Kryptolebias marmoratus XP_017284758.1 – adenosylhomocysteinase

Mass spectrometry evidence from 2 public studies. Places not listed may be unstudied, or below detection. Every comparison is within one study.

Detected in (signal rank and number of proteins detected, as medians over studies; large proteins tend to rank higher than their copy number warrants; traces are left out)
• liver	#46 of 800 (1 study)
• forebrain	#270 of 1200 (1 study)
• brain	#460 of 810 (1 study)